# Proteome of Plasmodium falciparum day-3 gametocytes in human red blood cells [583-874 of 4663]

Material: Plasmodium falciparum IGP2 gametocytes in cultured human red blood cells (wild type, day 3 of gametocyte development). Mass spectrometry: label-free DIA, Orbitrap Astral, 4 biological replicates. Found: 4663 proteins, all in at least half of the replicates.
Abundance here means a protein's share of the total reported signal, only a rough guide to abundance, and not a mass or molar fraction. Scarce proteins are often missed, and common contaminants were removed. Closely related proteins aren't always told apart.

583. Putative rRNA methyltransferase (PF3D7_1354300)	0.037%
584. RNA-binding protein 34, putative (PF3D7_1020000)	0.037%
585. Uncharacterized protein (PF3D7_1423400)	0.037%
586. Rhoptry-associated membrane antigen (PF3D7_0707300)	0.036%
587. 26S proteasome regulatory subunit RPN11, putative (PF3D7_1368100)	0.036%
588. Uncharacterized protein (PF3D7_1124300)	0.036%
589. SNARE protein, putative (PF3D7_0530100)	0.036%
590. U1 small nuclear ribonucleoprotein 70 kDa homolog, putative (PF3D7_1367100)	0.036%
591. RING-type E3 ubiquitin transferase (PF3D7_0314700)	0.036%
592. Uncharacterized protein (PF3D7_1227700)	0.036%
593. Coatomer subunit beta, putative (PF3D7_1429800)	0.036%
594. ATP synthase-associated protein, putative (PF3D7_0611300)	0.036%
595. Endoplasmic reticulum oxidoreductin, putative (PF3D7_1124000)	0.036%
596. Uncharacterized protein (PF3D7_1308400)	0.036%
597. Rhoptry-associated protein 3 (PF3D7_0501500)	0.036%
598. Translocon component PTEX88 (PF3D7_1105600)	0.035%
599. ATP synthase-associated protein, putative (PF3D7_1303000)	0.035%
600. ATP-dependent protease ATPase subunit ClpY (PF3D7_0907400)	0.035%
601. ATP synthase-associated protein, putative (PF3D7_0620100)	0.035%
602. Rhoptry neck protein 2 (PF3D7_1452000)	0.035%
603. T-complex protein 1 subunit gamma (PF3D7_1229500)	0.035%
604. Ataxin-2 like protein, putative (PF3D7_1435700.2)	0.035%
605. Parasitophorous vacuolar protein 2 (PF3D7_1226900)	0.035%
606. Protein disulfide isomerase (PF3D7_0919400)	0.035%
607. Derlin (PF3D7_1032500)	0.035%
608. WD and tetratricopeptide repeats protein 1, putative (PF3D7_1428400)	0.035%
609. Ras-related protein Rab-5C (PF3D7_0106800)	0.035%
610. Kinetochore protein NUF2, putative (PF3D7_0316500)	0.035%
611. Protein SIS1 (PF3D7_0213100)	0.035%
612. Plasmodium RESA N-terminal domain-containing protein (PF3D7_1201000)	0.035%
613. DNA-directed RNA polymerases I, II, and III subunit RPABC1, putative (PF3D7_1364800)	0.034%
614. dihydrolipoyllysine-residue succinyltransferase (PF3D7_1320800)	0.034%
615. 26S protease regulatory subunit 6A, putative (PF3D7_1130400)	0.034%
616. 26S proteasome regulatory subunit 4 homolog (PF3D7_1008400)	0.034%
617. Haloacid dehalogenase-like hydrolase, putative (PF3D7_1226100)	0.034%
618. PF3D7_1442300	0.034%
619. LETM1-like protein, putative (PF3D7_0417300)	0.034%
620. Uncharacterized protein (PF3D7_1004500)	0.034%
621. Eukaryotic translation initiation factor 5A (PF3D7_1204300)	0.034%
622. RNA-binding protein, putative (PF3D7_0603100)	0.034%
623. glutamate--tRNA ligase (PF3D7_1349200)	0.034%
624. Uncharacterized protein (PF3D7_0807600)	0.034%
625. Pre-mRNA-splicing helicase BRR2, putative (PF3D7_0422500)	0.034%
626. Golgi protein 1 (PF3D7_1320000)	0.034%
627. Uncharacterized protein (PF3D7_0710100)	0.034%
628. SNARE protein, putative (PF3D7_1303200.1)	0.034%
629. Uncharacterized protein MAL13P1.336 (MAL13P1.336)	0.034%
630. Diacylglycerol kinase (PF3D7_1471400)	0.033%
631. Uncharacterized protein (PF3D7_0805100)	0.033%
632. 26S proteasome regulatory subunit RPN2, putative (PF3D7_1466300)	0.033%
633. Eukaryotic translation initiation factor 3 subunit L (PF3D7_0612100)	0.033%
634. ER lumen protein retaining receptor 1, putative (PF3D7_1330400.1)	0.033%
635. Calcium load-activated calcium channel (PF3D7_1362300)	0.033%
636. Asparagine-rich protein (PF3D7_0410800)	0.033%
637. Uncharacterized protein (PF3D7_0720500)	0.033%
638. RNA-binding protein, putative (PF3D7_1126800)	0.033%
639. Uncharacterized protein (PF3D7_1349600)	0.033%
640. Dihydrolipoamide acetyltransferase component of pyruvate dehydrogenase complex (PF3D7_0303700)	0.033%
641. Tetratricopeptide repeat protein, putative (PF3D7_1241900)	0.033%
642. T-complex protein 1 subunit zeta (PF3D7_0608700)	0.033%
643. Mitochondrial import inner membrane translocase subunit TIM50 (PF3D7_0726900)	0.033%
644. Splicing factor U2AF small subunit, putative (PF3D7_1119300)	0.033%
645. DNA-directed RNA polymerase subunit beta (PF3D7_0215700)	0.033%
646. Plasmodium RESA N-terminal domain-containing protein (PF3D7_0801000)	0.033%
647. WD repeat-containing protein, putative (PF3D7_1228800)	0.033%
648. Ubiquitin carboxyl-terminal hydrolase, putative (PF3D7_0726500)	0.033%
649. Uncharacterized protein (PF3D7_1115800)	0.033%
650. Cytochrome c1, putative (PF3D7_1462700)	0.033%
651. 26S protease regulatory subunit 8, putative (PF3D7_1248900)	0.032%
652. U5 small nuclear ribonucleoprotein component, putative (PF3D7_1003800)	0.032%
653. Coatomer subunit beta' (PF3D7_0905900)	0.032%
654. Ubiquitin fusion degradation protein 1, putative (PF3D7_1418000)	0.032%
655. 2-oxoglutarate dehydrogenase E1 component (PF3D7_0820700)	0.032%
656. Protein transport protein SEC31 (PF3D7_0214100)	0.032%
657. Female gametocyte surface protein P47 (PFS47)	0.032%
658. Pyridoxal 5'-phosphate synthase subunit Pdx1 (pdx1)	0.032%
659. Actin-like protein, putative (PF3D7_0505200)	0.032%
660. T-complex protein 1 subunit theta (PF3D7_0214000)	0.032%
661. Prefoldin subunit 2, putative (PF3D7_1416900)	0.032%
662. Calcium-dependent protein kinase 1 (CDPK1)	0.032%
663. Inner membrane complex protein 1i, putative (PF3D7_0823500)	0.032%
664. Falstatin (ICP)	0.032%
665. Inosine-5'-monophosphate dehydrogenase (PF3D7_0920800)	0.032%
666. Small nuclear ribonucleoprotein Sm D3 (PF3D7_0909800)	0.032%
667. Nucleus export protein BRR6, putative (PF3D7_1223200)	0.032%
668. Plasmodium RESA N-terminal domain-containing protein (PF3D7_0402000)	0.032%
669. TOG domain-containing protein (PF3D7_1322200)	0.031%
670. CX3CL1-binding protein 2 (CBP2)	0.031%
671. Calcium-dependent protein kinase 4 (CDPK4)	0.031%
672. RuvB-like helicase (PF3D7_1106000)	0.031%
673. RNA-binding protein, putative (PF3D7_1405900)	0.031%
674. Coatomer subunit epsilon, putative (PF3D7_0808400)	0.031%
675. Coatomer subunit delta (PF3D7_1134800)	0.031%
676. Replication factor C subunit 4, putative (PF3D7_1241700)	0.031%
677. Inner membrane complex protein (PF3D7_0522600)	0.031%
678. UBX domain-containing protein, putative (PF3D7_0934700)	0.031%
679. Pv-fam-d protein (PF3D7_1102600)	0.031%
680. T-complex protein 1 subunit alpha (PF3D7_1132200)	0.031%
681. CCAAT-box DNA binding protein subunit B (PF3D7_0716300)	0.031%
682. Uncharacterized protein (PF3D7_1438600)	0.031%
683. Vacuolar protein sorting-associated protein 26 (VPS26)	0.031%
684. Uncharacterized protein (PF3D7_1121100)	0.031%
685. Proteasome subunit alpha type (PF3D7_0727400)	0.031%
686. Antigen 332, DBL-like protein (PF3D7_1149000)	0.031%
687. Glycerol-3-phosphate 1-O-acyltransferase (PF3D7_1212500)	0.031%
688. Uncharacterized protein (PF3D7_0204200)	0.031%
689. Uncharacterized protein PF3D7_1446700 (PF14_0444)	0.031%
690. Proteasome subunit alpha type (PF3D7_1353800)	0.031%
691. PH domain-containing protein (PF3D7_1141300)	0.031%
692. Uncharacterized protein (PF3D7_1149100.2)	0.031%
693. Ribonuclease, putative (PF3D7_0615400)	0.031%
694. 26S proteasome regulatory subunit RPN1, putative (PF3D7_0205900)	0.031%
695. Eukaryotic peptide chain release factor subunit 1 (PF3D7_0212300)	0.03%
696. AP-2 complex subunit alpha, putative (PF3D7_0617100)	0.03%
697. Uncharacterized protein (PF3D7_0108300)	0.03%
698. Asparagine-rich protein (PF3D7_1470700)	0.03%
699. Uncharacterized protein (PF3D7_1234500)	0.03%
700. histidinol-phosphate transaminase (PF3D7_0405700)	0.03%
701. Rab GDP dissociation inhibitor (PF3D7_1242800)	0.03%
702. Uncharacterized protein (PF3D7_0711300)	0.03%
703. Pre-mRNA-splicing factor CWC2, putative (PF3D7_0515000)	0.03%
704. Nucleoside transporter 2 (PF3D7_0824400)	0.03%
705. AP2 domain transcription factor AP2-O5, putative (PF3D7_1449500)	0.03%
706. Protein DJ-1 (PF3D7_0627500)	0.03%
707. KS1 protein (PF3D7_1441100)	0.03%
708. Pyruvate kinase (PF3D7_0626800)	0.03%
709. Eukaryotic translation initiation factor 2 subunit 1 (eIF2alpha)	0.03%
710. NAD(P)-binding protein, putative (PF3D7_0409500)	0.03%
711. 26S proteasome regulatory subunit RPN8, putative (PF3D7_0912900)	0.03%
712. Uncharacterized protein (PF3D7_0910300)	0.03%
713. 2-methoxy-6-polyprenyl-1,4-benzoquinol methylase, mitochondrial (PF3D7_0204900)	0.03%
714. Splicing factor 3B subunit 1, putative (PF3D7_0308900)	0.03%
715. Inner membrane complex protein 1c, putative (PF3D7_1003600)	0.03%
716. pyruvate kinase (PF3D7_1037100)	0.03%
717. ATP synthase-associated protein, putative (PF3D7_0107400)	0.03%
718. Phosphoinositide-binding protein, putative (PF3D7_0720700)	0.029%
719. CDGSH iron-sulfur domain-containing protein, putative (PF3D7_1022900)	0.029%
720. GYF domain-containing protein (PF3D7_0604500)	0.029%
721. DNA endonuclease activator Ctp1 C-terminal domain-containing protein (PF3D7_1031300)	0.029%
722. Trophozoite exported protein 1 (TEX1)	0.029%
723. Kelch domain-containing protein (PF3D7_1210600)	0.029%
724. Uncharacterized protein (PF3D7_0529400.1)	0.029%
725. ATP synthase subunit epsilon, mitochondrial, putative (PF3D7_0715500)	0.029%
726. T-complex protein 1 subunit epsilon (PF3D7_0320300)	0.029%
727. Patatin-like phospholipase, putative (PF3D7_0924000)	0.029%
728. Uncharacterized protein (PF3D7_1352400)	0.029%
729. Protein FAM33A (PF3D7_0307500)	0.029%
730. COPI associated protein (PF3D7_1409400)	0.029%
731. Uncharacterized protein (PF3D7_1248700)	0.029%
732. Mitochondrial carrier protein, putative (PF3D7_0108800)	0.029%
733. Leucine aminopeptidase (LAP)	0.029%
734. Chromodomain-helicase-DNA-binding protein 1 homolog, putative (PF3D7_1023900)	0.029%
735. Prefoldin subunit 5, putative (PF3D7_1128100)	0.029%
736. Elongation factor Tu (PF3D7_1330600)	0.029%
737. Cytoadherence-linked asexual protein 3.1 (CLAG3.1)	0.029%
738. Peptidyl-prolyl cis-trans isomerase FKBP35 (FKBP35)	0.029%
739. Uncharacterized protein (PF3D7_1237900)	0.028%
740. Exonuclease 1 (PF3D7_1003700)	0.028%
741. PF3D7_0104200	0.028%
742. Copper-transporting ATPase (PF3D7_0904900)	0.028%
743. Ubiquitin-activating enzyme (PF3D7_1365400)	0.028%
744. Secreted ookinete protein, putative (PF3D7_0721700)	0.028%
745. Uncharacterized protein PF3D7_1120000 (PF11_0207)	0.028%
746. PF3D7_1215000	0.028%
747. Putative mitoferrin (PF3D7_0905200)	0.028%
748. Proteasome subunit alpha type-2 (PF3D7_0608500)	0.028%
749. Phosphate transporter (PF3D7_1340900)	0.028%
750. Serpentine receptor, putative (PF3D7_1215900)	0.028%
751. Apicoplast integral membrane protein, putative (PF3D7_1021300)	0.028%
752. Splicing factor 3A subunit 3, putative (PF3D7_0924700)	0.028%
753. Mitochondrial import inner membrane translocase subunit TIM14, putative (PF3D7_0724400)	0.028%
754. Periodic tryptophan protein 1, putative (PF3D7_1237600)	0.028%
755. Transmembrane emp24 domain-containing protein, putative (PF3D7_0526900)	0.028%
756. 40S ribosomal protein S19 (PF3D7_1317800)	0.028%
757. Merozoite surface protein P92 (PF92)	0.028%
758. U6 snRNA-associated Sm-like protein LSm7, putative (PF3D7_1209200)	0.028%
759. Osmiophilic body protein G377 (PF3D7_1250100)	0.027%
760. Sporozoite and liver stage tryptophan-rich protein, putative (PF3D7_0830500)	0.027%
761. Monocarboxylate transporter, putative (PF3D7_0926400)	0.027%
762. peptidylprolyl isomerase (PF3D7_1212400)	0.027%
763. Pre-mRNA-splicing regulator, putative (PF3D7_1230800)	0.027%
764. rRNA (Cytosine-C(5))-methyltransferase, putative (PF3D7_1129400)	0.027%
765. Regulator of chromosome condensation, putative (PF3D7_0403100)	0.027%
766. Protein disulfide-isomerase, putative (PF3D7_1127500)	0.027%
767. Translation initiation factor SUI1, putative (PF3D7_0907600)	0.027%
768. Uncharacterized protein (PF3D7_1369500)	0.027%
769. Plasmodium RESA N-terminal domain-containing protein (PF3D7_0402100)	0.027%
770. cAMP-dependent protein kinase regulatory subunit (PF3D7_1223100)	0.027%
771. Aminopeptidase N (M1AAP)	0.027%
772. EMP1-trafficking protein (PF3D7_1302000)	0.027%
773. Helicase ATP-binding domain-containing protein (PF3D7_1302500)	0.027%
774. U4/U6.U5 tri-snRNP-associated protein 2, putative (PF3D7_1317000)	0.027%
775. Btz domain-containing protein (PF3D7_1415400)	0.027%
776. IMP1-like protein, putative (PF3D7_0730400)	0.027%
777. Pre-mRNA-splicing factor CLF1, putative (PF3D7_0403700)	0.027%
778. Nucleoporin NUP637, putative (PF3D7_0609000)	0.027%
779. MI domain-containing protein (PF3D7_1411500)	0.027%
780. Putative cell division cycle ATPase (PF07_0047)	0.027%
781. Cytochrome c oxidase subunit ApiCOX35, putative (PF3D7_0306500)	0.026%
782. E1 ubiquitin-activating enzyme (PF3D7_1225800)	0.026%
783. Falcilysin (FLN)	0.026%
784. Uncharacterized protein (PF3D7_1353100)	0.026%
785. Uncharacterized protein (PF3D7_1448900)	0.026%
786. Succinate--CoA ligase [ADP-forming] subunit beta, mitochondrial (PF3D7_1431600)	0.026%
787. Palmitoyltransferase (PF3D7_0303400)	0.026%
788. Multidrug resistance protein 2 (PF3D7_1447900)	0.026%
789. Obg-like ATPase 1 (PF3D7_0722400)	0.026%
790. EH domain-containing protein (PF3D7_0304200)	0.026%
791. Proteasome activator 28 subunit beta, putative (PF3D7_0907700)	0.026%
792. SNARE associated Golgi protein, putative (PF3D7_1365700)	0.026%
793. ATP synthase-associated protein, putative (PF3D7_1360000)	0.026%
794. Acyl carrier protein, mitochondrial, putative (PF3D7_1208300)	0.026%
795. Uncharacterized protein (PF3D7_0719400)	0.026%
796. T-complex protein 1 subunit eta (MAL3P3.6)	0.026%
797. Alternative splicing factor ASF-1, putative (PF3D7_1119800)	0.026%
798. Uncharacterized protein (PF3D7_1241200)	0.026%
799. ATP synthase-associated protein, putative (PF3D7_0306600)	0.026%
800. peptidylprolyl isomerase (PF3D7_0510200)	0.026%
801. E3 ubiquitin-protein ligase, putative (PF3D7_1004300)	0.026%
802. BET1-like protein, putative (PF3D7_1011200.1)	0.026%
803. EMP1 trafficking protein-7 (PTP7)	0.026%
804. ATP-dependent zinc metalloprotease FTSH, putative (PF3D7_1464900)	0.026%
805. GPI transamidase component GPI16, putative (PF3D7_1122100)	0.026%
806. acetate--CoA ligase (PF3D7_0627800)	0.026%
807. very-long-chain (3R)-3-hydroxyacyl-CoA dehydratase (PF3D7_1331600)	0.026%
808. DNA-directed RNA polymerases I, II, and III subunit RPABC3 (PF3D7_1213700)	0.026%
809. Longevity-assurance (LAG1) protein, putative (PF3D7_0508200)	0.025%
810. Calcyclin-binding protein (PF3D7_1238100)	0.025%
811. Uncharacterized protein (PF3D7_0111400)	0.025%
812. Tetratricopeptide repeat protein, putative (PF3D7_0926500)	0.025%
813. Nascent polypeptide-associated complex subunit alpha, putative (PF3D7_0621800)	0.025%
814. Mitochondrial import inner membrane translocase subunit TIM44, putative (PF3D7_1125400)	0.025%
815. Drug/metabolite transporter DMT1, putative (PF3D7_0715800)	0.025%
816. RNA (Uracil-5-)methyltransferase, putative (PF3D7_1133800)	0.025%
817. Mitochondrial import inner membrane translocase subunit TIM23, putative (PF3D7_1356200)	0.025%
818. SWIB/MDM2 domain-containing protein (PF3D7_0611400)	0.025%
819. 60S ribosome subunit biogenesis protein NIP7 homolog (PF3D7_1466700)	0.025%
820. Uncharacterized protein (PF3D7_0410900)	0.025%
821. UDP-galactose transporter, putative (PF3D7_1113300)	0.025%
822. Cysteine repeat modular protein 4 (PF3D7_1475400)	0.025%
823. Protein transport protein SEC22 (PF3D7_0320100)	0.025%
824. U5 small nuclear ribonucleoprotein 40 kDa protein, putative (PF3D7_0822800)	0.025%
825. RNA-binding protein, putative (PF3D7_0716000)	0.025%
826. Ribosome production factor 2 homolog (PF3D7_1028400)	0.025%
827. Polyadenylate-binding protein-interacting protein 1, putative (PF3D7_1107300)	0.025%
828. Uncharacterized protein (PF3D7_1026000)	0.025%
829. Transmembrane protein (PF3D7_0213200)	0.025%
830. Eukaryotic translation initiation factor 3 subunit K (PF3D7_0310600.1)	0.025%
831. Bax inhibitor 1, putative (PF3D7_1248500)	0.025%
832. 26S protease regulatory subunit 6B, putative (PF3D7_0413600)	0.025%
833. Uncharacterized protein (PF3D7_1029100.1)	0.025%
834. Uncharacterized protein (PF3D7_1113800)	0.025%
835. Polyadenylate-binding protein 3, putative (PF3D7_0629400)	0.025%
836. General transcription factor TFIIB (PF3D7_0110800)	0.025%
837. Uncharacterized protein (PF3D7_1425700)	0.025%
838. Alternative splicing regulator, putative (PF3D7_1311200)	0.025%
839. Chromatin assembly factor 1 protein WD40 domain, putative (PF3D7_0110700)	0.024%
840. Vacuolar import/degradation Vid27 C-terminal domain-containing protein (PF3D7_1236200)	0.024%
841. Early gametocyte enriched phosphoprotein EGXP (PF3D7_1466200)	0.024%
842. Rhoptry protein (PF3D7_1229300)	0.024%
843. WD repeat-containing protein, putative (PF3D7_1138800)	0.024%
844. Citrate synthase (PF3D7_1022500)	0.024%
845. Nucleolar complex protein 2, putative (PF3D7_1340300)	0.024%
846. Acyl-CoA-binding protein, putative (PF3D7_1119000)	0.024%
847. Aminopeptidase P (APP)	0.024%
848. Uncharacterized protein (PF3D7_0807200)	0.024%
849. Probable DNA-directed RNA polymerase II subunit RPB11 (PF13_0023)	0.024%
850. Bax inhibitor 1, putative (PF3D7_1459800)	0.024%
851. Regulator of nonsense transcripts 1, putative (PF3D7_1005500)	0.024%
852. Uncharacterized protein (PF3D7_1319000)	0.024%
853. CX3CL1-binding protein 1 (CBP1)	0.024%
854. PF3D7_0603600	0.024%
855. Protein PET117, putative (PF3D7_1458100)	0.024%
856. Eukaryotic translation initation factor 4 gamma (PF3D7_1312900)	0.024%
857. Cytochrome c oxidase subunit 5B, putative (PF3D7_0927800)	0.024%
858. Phd finger protein, putative (PF3D7_0310200)	0.024%
859. V-type proton ATPase proteolipid subunit (PF3D7_0519200)	0.024%
860. RNA lariat debranching enzyme, putative (PF3D7_1340600)	0.024%
861. ATP-dependent RNA helicase (PF3D7_0521700)	0.024%
862. ethanolamine kinase (PF3D7_1124600)	0.024%
863. G-protein associated signal transduction protein, putative (PF3D7_0607400)	0.024%
864. Pre-mRNA splicing factor, putative (PF3D7_0403200)	0.024%
865. SANT domain-containing protein (PF3D7_1225200)	0.024%
866. Uncharacterized protein (PF3D7_0521000)	0.024%
867. Cg1 protein (PF3D7_0709100)	0.024%
868. 3-oxo-5-alpha-steroid 4-dehydrogenase, putative (PF3D7_1135900)	0.024%
869. Thioredoxin-like protein (PF3D7_0717900)	0.024%
870. protein-serine/threonine phosphatase (PF3D7_1138500)	0.024%
871. Elongation factor 1-delta, putative (PF3D7_0319600)	0.024%
872. Zinc finger protein, putative (PF3D7_1134600)	0.024%
873. methionine--tRNA ligase (PF3D7_1034900)	0.024%
874. Uncharacterized protein (PF3D7_1351200)	0.024%